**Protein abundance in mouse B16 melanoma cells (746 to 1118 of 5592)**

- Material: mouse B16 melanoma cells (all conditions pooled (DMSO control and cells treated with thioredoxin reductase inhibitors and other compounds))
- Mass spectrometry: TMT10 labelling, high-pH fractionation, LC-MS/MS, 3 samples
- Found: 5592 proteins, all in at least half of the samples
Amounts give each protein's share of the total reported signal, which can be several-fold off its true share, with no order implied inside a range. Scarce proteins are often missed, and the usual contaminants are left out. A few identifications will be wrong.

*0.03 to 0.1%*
- Acad9 Complex I assembly factor ACAD9, mitochondrial
- Acadm Medium-chain specific acyl-CoA dehydrogenase, mitochondrial
- Acads Short-chain specific acyl-CoA dehydrogenase, mitochondrial
- Actr1b Beta-centractin
- Adk Adenosine kinase
- Adnp Activity-dependent neuroprotector homeobox protein
- Adss2 Adenylosuccinate synthetase isozyme 2
- Ahcyl2 Adenosylhomocysteinase
- Aifm1 Apoptosis-inducing factor 1, mitochondrial
- Ampd2 AMP deaminase 2
- Anp32a Acidic leucine-rich nuclear phosphoprotein 32 family member A
- Anxa4 Annexin A4
- Anxa7 Annexin A7
- Ap1g1 AP-1 complex subunit gamma-1
- Ap1m1 AP-1 complex subunit mu-1
- Ap2a2 AP-2 complex subunit alpha-2
- Apeh Acylamino-acid-releasing enzyme
- Arfgef1 Brefeldin A-inhibited guanine nucleotide-exchange protein 1
- Arfgef3 Brefeldin A-inhibited guanine nucleotide-exchange protein 3
- Arhgef1 Rho guanine nucleotide exchange factor 1
- Arhgef7 Rho guanine nucleotide exchange factor 7
- Asl Argininosuccinate lyase
- Atp5po ATP synthase peripheral stalk subunit OSCP, mitochondrial
- Btf3 Transcription factor BTF3
- Bub3 Mitotic checkpoint protein BUB3
- Cald1 Caldesmon 1
- Cat Catalase
- Ccdc93 Coiled-coil domain-containing protein 93
- Cdk2 Cyclin-dependent kinase 2
- Cep170 Centrosomal protein of 170 kDa
- Ckap4 Cytoskeleton-associated protein 4
- Clasp1 CLIP-associating protein 1
- Clasp2 CLIP-associating protein 2
- Clic4 Chloride intracellular channel protein 4
- Clint1 Clathrin interactor 1
- Clpx ATP-dependent clpX-like chaperone, mitochondrial
- Cmas N-acylneuraminate cytidylyltransferase
- Copg2 Coatomer subunit gamma-2
- Cops3 COP9 signalosome complex subunit 3
- Cotl1 Coactosin-like protein
- Cpne3 Copine-3
- Csk Tyrosine-protein kinase CSK
- Cul2 Cullin-2
- Ddost Dolichyl-diphosphooligosaccharide--protein glycosyltransferase 48 kDa subunit
- Ddx19a ATP-dependent RNA helicase DDX19A
- Decr1 2,4-dienoyl-CoA reductase [(3E)-enoyl-CoA-producing], mitochondrial
- Dek Protein DEK
- Dhx36 ATP-dependent DNA/RNA helicase DHX36
- Dis3 Exosome complex exonuclease RRP44
- Dkc1 H/ACA ribonucleoprotein complex subunit DKC1
- Dlst Dihydrolipoyllysine-residue succinyltransferase component of 2-oxoglutarate dehydrogenase complex, mitochondrial
- Dstn Destrin
- Eef1b Elongation factor 1-beta
- Eefsec Selenocysteine-specific elongation factor
- Ehd1 EH domain-containing protein 1
- Eif4b Eukaryotic translation initiation factor 4B
- Eif4h Eukaryotic translation initiation factor 4H
- Eif5a Eukaryotic translation initiation factor 5A-1
- Eogt EGF domain-specific O-linked N-acetylglucosamine transferase
- Erp29 Endoplasmic reticulum resident protein 29
- Etfb Electron transfer flavoprotein subunit beta
- Etfdh Electron transfer flavoprotein-ubiquinone oxidoreductase, mitochondrial
- Farsa Phenylalanine--tRNA ligase alpha subunit
- Fh Fumarate hydratase, mitochondrial
- Fkbp3 Peptidyl-prolyl cis-trans isomerase FKBP3
- Fkbp5 Peptidyl-prolyl cis-trans isomerase FKBP5
- Fxr1 RNA-binding protein FXR1
- Gbe1 1,4-alpha-glucan-branching enzyme
- Gcc2 GRIP and coiled-coil domain-containing protein 2
- Gdi1 Rab GDP dissociation inhibitor alpha
- Gls Glutaminase kidney isoform, mitochondrial
- Gphn Gephyrin
- Gsn Gelsolin
- Gstm2 Glutathione S-transferase Mu 2
- H1-0 Histone H1.0
- Hexa Beta-hexosaminidase subunit alpha
- Hmgn5 High mobility group nucleosome-binding domain-containing protein 5
- Hprt1 Hypoxanthine-guanine phosphoribosyltransferase
- Hsdl2 Hydroxysteroid dehydrogenase-like protein 2
- Ilk Scaffold protein ILK
- Impa1 Inositol monophosphatase 1
- Itsn2 Intersectin-2
- Lgals3 Galectin-3
- Lman1 Protein ERGIC-53
- Lmnb2 Lamin-B2
- Lrrc40 Leucine-rich repeat-containing protein 40
- Lrrfip1 Leucine-rich repeat flightless-interacting protein 1
- Ltn1 E3 ubiquitin-protein ligase listerin
- Mapre1 Microtubule-associated protein RP/EB family member 1
- Mat2a S-adenosylmethionine synthase isoform type-2
- Mcam Cell surface glycoprotein MUC18
- Mif Macrophage migration inhibitory factor
- Mlkl Mixed lineage kinase domain-like protein
- Mtx2 Metaxin-2
- Napa Alpha-soluble NSF attachment protein
- Nat10 RNA cytidine acetyltransferase
- Ncbp1 Nuclear cap-binding protein subunit 1
- Nmt1 Glycylpeptide N-tetradecanoyltransferase 1
- Nop58 Nucleolar protein 58
- Nploc4 Nuclear protein localization protein 4 homolog
- Nsfl1c NSFL1 cofactor p47
- Optn Optineurin
- Pakap Paralemmin A kinase anchor protein
- Pck2 Phosphoenolpyruvate carboxykinase [GTP], mitochondrial
- Pfas Phosphoribosylformylglycinamidine synthase
- Pitpnb Phosphatidylinositol transfer protein beta isoform
- Pmel Melanocyte protein PMEL
- Pmm2 Phosphomannomutase 2
- Pmpca Mitochondrial-processing peptidase subunit alpha
- Ppp1ca Serine/threonine-protein phosphatase PP1-alpha catalytic subunit
- Ppp2ca Serine/threonine-protein phosphatase 2A catalytic subunit alpha isoform
- Prkcsh Glucosidase 2 subunit beta
- Prrc2a Protein PRRC2A
- Psap Prosaposin
- Psmb7 Proteasome subunit beta type-7
- Psmd8 26S proteasome non-ATPase regulatory subunit 8
- Psme1 Proteasome activator complex subunit 1
- Ptpn11 Tyrosine-protein phosphatase non-receptor type 11
- Rab10 Ras-related protein Rab-10
- Rab14 Ras-related protein Rab-14
- Rab3gap2 Rab3 GTPase-activating protein non-catalytic subunit
- Rabep1 Rab GTPase-binding effector protein 1
- Rai14 Ankycorbin
- Rasa3 Ras GTPase-activating protein 3
- Rbm14 RNA-binding protein 14
- Rbm39 RNA-binding protein 39
- Reps1 RalBP1-associated Eps domain-containing protein 1
- Rexo2 Oligoribonuclease, mitochondrial
- Rhoa Transforming protein RhoA
- Rnf213 E3 ubiquitin-protein ligase RNF213
- Rpl14 Large ribosomal subunit protein eL14
- Rpl18 Large ribosomal subunit protein eL18
- Rpl37a Large ribosomal subunit protein eL43
- Rpl9 Large ribosomal subunit protein uL6
- Rrp12 RRP12-like protein
- RTRAF RNA transcription, translation and transport factor protein
- Safb Scaffold attachment factor B1
- Scp2 Sterol carrier protein 2
- Scrib Protein scribble homolog
- Scrn1 Secernin-1
- Sdhb Succinate dehydrogenase [ubiquinone] iron-sulfur subunit, mitochondrial
- Set Protein SET
- Setd3 Actin-histidine N-methyltransferase
- Sf3a3 Splicing factor 3A subunit 3
- Sh3pxd2b SH3 and PX domain-containing protein 2B
- Slc12a7 Solute carrier family 12 member 7
- Slc25a12 Electrogenic aspartate/glutamate antiporter SLC25A12, mitochondrial
- Smarcc1 SWI/SNF complex subunit SMARCC1
- Smu1 WD40 repeat-containing protein SMU1
- Snrpa U1 small nuclear ribonucleoprotein A
- Snrpa1 U2 small nuclear ribonucleoprotein A'
- Snx6 Sorting nexin-6
- Spart Spartin
- Spr Sepiapterin reductase
- Stam2 Signal transducing adapter molecule 2
- Stt3a Dolichyl-diphosphooligosaccharide--protein glycosyltransferase subunit STT3A
- Sub1 Activated RNA polymerase II transcriptional coactivator p15
- Sugt1 Protein SGT1 homolog
- Tax1bp1 Tax1-binding protein 1 homolog
- Tbcb Tubulin-folding cofactor B
- Tcerg1 Transcription elongation regulator 1
- Tes Testin
- Thoc2 THO complex subunit 2
- Timm44 Mitochondrial import inner membrane translocase subunit TIM44
- Tmf1 TATA element modulatory factor
- Tsnax Translin-associated protein X
- Twf1 Twinfilin-1
- U2af2 Splicing factor U2AF 65 kDa subunit
- U2surp U2 snRNP-associated SURP motif-containing protein
- Ube2m NEDD8-conjugating enzyme Ubc12
- Ube2o (E3-independent) E2 ubiquitin-conjugating enzyme UBE2O
- Ube3a Ubiquitin-protein ligase E3A
- Unc45a Protein unc-45 homolog A
- Uqcrb Cytochrome b-c1 complex subunit 7
- Usp15 Ubiquitin carboxyl-terminal hydrolase 15
- Vac14 Protein VAC14 homolog
- Vbp1 Prefoldin subunit 3
- Vdac3 Non-selective voltage-gated ion channel VDAC3
- Wbp11 WW domain-binding protein 11
- Wdr11 WD repeat-containing protein 11
- Xrn2 5'-3' exoribonuclease 2
- Ybx1 Y-box-binding protein 1
- Ylpm1 YLP motif-containing protein 1
- Zc3h15 Zinc finger CCCH domain-containing protein 15

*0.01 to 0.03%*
- Abcb7 Iron-sulfur clusters transporter ABCB7, mitochondrial
- Abcf3 ATP-binding cassette sub-family F member 3
- Acot2 Acyl-coenzyme A thioesterase 2, mitochondrial
- Acox1 Peroxisomal acyl-coenzyme A oxidase 1
- Acsl1 Long-chain-fatty-acid--CoA ligase 1
- Actl6a Actin-like protein 6A
- Afg3l2 Mitochondrial inner membrane m-AAA protease component AFG3L2
- Agk Acylglycerol kinase, mitochondrial
- Ak3 GTP:AMP phosphotransferase AK3, mitochondrial
- Akt1 RAC-alpha serine/threonine-protein kinase
- Aldh7a1 Alpha-aminoadipic semialdehyde dehydrogenase
- Ankfy1 Rabankyrin-5
- Ankrd17 Ankyrin repeat domain-containing protein 17
- Anxa11 Annexin A11
- Arfgap2 ADP-ribosylation factor GTPase-activating protein 2
- Arfip1 Arfaptin-1
- Arhgap1 Rho GTPase-activating protein 1
- Asah1 Acid ceramidase
- Atad3a ATPase family AAA domain-containing protein 3A
- Atg7 Ubiquitin-like modifier-activating enzyme ATG7
- Atp6v0d1 V-type proton ATPase subunit d 1
- Bag6 Large proline-rich protein BAG6
- Bclaf1 Bcl-2-associated transcription factor 1
- Cab39 Calcium-binding protein 39
- Camk2d Calcium/calmodulin-dependent protein kinase type II subunit delta
- Casp3 Caspase-3
- Ccar1 Cell division cycle and apoptosis regulator protein 1
- Ccar2 Cell cycle and apoptosis regulator protein 2
- Ccdc47 PAT complex subunit CCDC47
- Cdc40 Pre-mRNA-processing factor 17
- Cdc42 Cell division control protein 42 homolog
- Cdc73 Parafibromin
- Cdv3 Protein CDV3
- Chchd3 MICOS complex subunit Mic19
- Cip2a Protein CIP2A
- Clic1 Chloride intracellular channel protein 1
- Clta Clathrin light chain A
- Cnbp CCHC-type zinc finger nucleic acid binding protein
- Cndp2 Cytosolic non-specific dipeptidase
- Cops5 COP9 signalosome complex subunit 5
- Cox4i1 Cytochrome c oxidase subunit 4 isoform 1, mitochondrial
- Cpne1 Copine-1
- Crip2 Cysteine-rich protein 2
- Ctps1 CTP synthase 1
- Ctr9 RNA polymerase-associated protein CTR9 homolog
- Cul4a Cullin-4A
- Cyp51a1 Lanosterol 14-alpha demethylase
- Dctn2 Dynactin subunit 2
- Dhfr Dihydrofolate reductase
- Dnaja2 DnaJ homolog subfamily A member 2
- Dnajb1 DnaJ homolog subfamily B member 1
- Dnajc10 DnaJ homolog subfamily C member 10
- Drg1 Developmentally-regulated GTP-binding protein 1
- Dync1i2 Cytoplasmic dynein 1 intermediate chain 2
- Edc4 Enhancer of mRNA-decapping protein 4
- Ehd4 EH domain-containing protein 4
- Ehhadh Peroxisomal bifunctional enzyme
- Eif3j1/Eif3j2 Eukaryotic translation initiation factor 3 subunit J-A
- Eif4a3 Eukaryotic initiation factor 4A-III
- Elavl1 ELAV-like protein 1
- Eps15l1 Epidermal growth factor receptor substrate 15-like 1
- Erp44 Endoplasmic reticulum resident protein 44
- Esd S-formylglutathione hydrolase
- Exoc1 Exocyst complex component 1
- Exoc2 Exocyst complex component 2
- Exoc4 Exocyst complex component 4
- Ftsj3 pre-rRNA 2'-O-ribose RNA methyltransferase FTSJ3
- Fubp3 Far upstream element (FUSE) binding protein 3
- Fus RNA-binding protein FUS
- Gaa Lysosomal alpha-glucosidase
- Gclm Glutamate--cysteine ligase regulatory subunit
- Gnl3 Guanine nucleotide-binding protein-like 3
- Gns N-acetylglucosamine-6-sulfatase
- Golga5 Golgin subfamily A member 5
- Gpd1 Glycerol-3-phosphate dehydrogenase [NAD(+)], cytoplasmic
- Grpel1 GrpE protein homolog 1, mitochondrial
- Gss Glutathione synthetase
- Hadh Hydroxyacyl-coenzyme A dehydrogenase, mitochondrial
- Heatr1 HEAT repeat-containing protein 1
- Hnrnpa0 Heterogeneous nuclear ribonucleoprotein A0
- Hnrnpul1 Heterogeneous nuclear ribonucleoprotein U-like protein 1
- Idh3b Isocitrate dehydrogenase
- Lbr Delta(14)-sterol reductase LBR
- Lig3 DNA ligase 3
- Lman2 Vesicular integral-membrane protein VIP36
- Lrrc59 Leucine-rich repeat-containing protein 59
- Luc7l2 Putative RNA-binding protein Luc7-like 2
- Macroh2a1 Core histone macro-H2A.1
- Magoh Protein mago nashi homolog
- Map4k5 Mitogen-activated protein kinase kinase kinase kinase 5
- Marcks Myristoylated alanine-rich C-kinase substrate
- Me2 NAD-dependent malic enzyme, mitochondrial
- Met Hepatocyte growth factor receptor
- Metap2 Methionine aminopeptidase 2
- Mical1 [F-actin]-monooxygenase MICAL1
- Mlec Malectin
- Mogs Mannosyl-oligosaccharide glucosidase
- Mthfd2 Bifunctional methylenetetrahydrofolate dehydrogenase/cyclohydrolase, mitochondrial
- Myl12a Myosin, light chain 12A, regulatory, non-sarcomeric
- Myl6 Myosin light polypeptide 6
- Naa25 N-alpha-acetyltransferase 25, NatB auxiliary subunit
- Nans N-acetylneuraminate-9-phosphate synthase
- Nap1l1 Nucleosome assembly protein 1-like 1
- Nap1l4 Nucleosome assembly protein 1-like 4
- Ndufs4 NADH dehydrogenase [ubiquinone] iron-sulfur protein 4, mitochondrial
- Nifk MKI67 FHA domain-interacting nucleolar phosphoprotein
- Nup210 Nuclear pore membrane glycoprotein 210
- Nup54 Nuclear pore complex protein Nup54
- Nxf1 Nuclear RNA export factor 1
- Pabpc4 Polyadenylate-binding protein
- Paf1 RNA polymerase II-associated factor 1 homolog
- Pcm1 Pericentriolar material 1 protein
- Pdhb Pyruvate dehydrogenase E1 component subunit beta, mitochondrial
- Pdlim5 PDZ and LIM domain protein 5
- Pes1 Pescadillo homolog
- Pfkm ATP-dependent 6-phosphofructokinase, muscle type
- Pitpna Phosphatidylinositol transfer protein alpha isoform
- Plin2 Perilipin-2
- Pnpt1 Polyribonucleotide nucleotidyltransferase 1, mitochondrial
- Pold1 DNA polymerase delta catalytic subunit
- Ppfia1 Ppfia1 protein
- Ppme1 Protein phosphatase methylesterase 1
- Ppp1r7 Protein phosphatase 1 regulatory subunit 7
- Ppp6r3 Serine/threonine-protein phosphatase 6 regulatory subunit 3
- Prkg1 cGMP-dependent protein kinase 1
- Prmt5 Protein arginine N-methyltransferase 5
- Prp4k Serine/threonine-protein kinase PRP4 homolog
- Prpf31 U4/U6 small nuclear ribonucleoprotein Prp31
- Psma2 Proteasome subunit alpha type-2
- Psma7 Proteasome subunit alpha type-7
- Psmd5 26S proteasome non-ATPase regulatory subunit 5
- Psmd7 26S proteasome non-ATPase regulatory subunit 7
- Psme3 Proteasome activator complex subunit 3
- Psme4 Proteasome activator complex subunit 4
- Pycr2 Pyrroline-5-carboxylate reductase 2
- Rab2a Ras-related protein Rab-2A
- Ranbp3 Ran-binding protein 3
- Rap1gds1 Rap1 GTPase-GDP dissociation stimulator 1
- Rbbp6 E3 ubiquitin-protein ligase RBBP6
- Rbbp7 Histone-binding protein RBBP7
- Rbm10 RNA-binding protein 10
- Rbm25 RNA-binding protein 25
- Rbm3 RNA-binding protein 3
- Rpl21 Large ribosomal subunit protein eL21
- Rpl23 Large ribosomal subunit protein uL14
- Rpl23a Large ribosomal subunit protein uL23
- Rpl36a Large ribosomal subunit protein eL42
- Rps23 Small ribosomal subunit protein uS12
- Rtn4 Reticulon-4
- Sap18 Histone deacetylase complex subunit SAP18
- Sec16a Protein transport protein Sec16A
- Sec24d SEC24 homolog D, COPII coat complex component
- Sec61a1 Protein transport protein Sec61 subunit alpha isoform 1
- Sec63 Translocation protein SEC63 homolog
- Selenbp1/Selenbp2 Methanethiol oxidase
- Septin11 Septin-11
- Septin8 Septin
- Sh3gl1 Endophilin-A2
- Slc25a24 Mitochondrial adenyl nucleotide antiporter SLC25A24
- Sltm SAFB-like transcription modulator
- Snw1 SNW domain-containing protein 1
- Sri Sorcin
- Srsf7 Serine/arginine-rich splicing factor 7
- Stag2 Cohesin subunit SA-2
- Stk3 Serine/threonine-protein kinase 3
- Suclg1 Succinate--CoA ligase [ADP/GDP-forming] subunit alpha, mitochondrial
- Surf6 Surfeit locus protein 6
- Sympk Symplekin
- Tex2 Testis-expressed protein 2
- Thumpd1 THUMP domain-containing protein 1
- Tm9sf3 Transmembrane 9 superfamily member 3
- Tmed10 Transmembrane emp24 domain-containing protein 10
- Tnpo3 Transportin-3
- Tomm34 Mitochondrial import receptor subunit TOM34
- Ttll12 Tubulin--tyrosine ligase-like protein 12
- Twf2 Twinfilin-2
- Txndc5 Thioredoxin domain-containing protein 5
- Tyrp1 5,6-dihydroxyindole-2-carboxylic acid oxidase
- Uchl1 Ubiquitin carboxyl-terminal hydrolase isozyme L1
- Uchl5 Ubiquitin carboxyl-terminal hydrolase isozyme L5
- Usp4 Ubiquitin carboxyl-terminal hydrolase 4
- Vps35l VPS35 endosomal protein-sorting factor-like
- Vwa5a von Willebrand factor A domain-containing protein 5A
- Washc4 WASH complex subunit 4
- Wdr12 Ribosome biogenesis protein WDR12
- Wnk1 Serine/threonine-protein kinase WNK1
- Ykt6 Synaptobrevin homolog YKT6
- Ythdf3 YTH domain-containing family protein 3
- Zc3h11a Zinc finger CCCH domain-containing protein 11A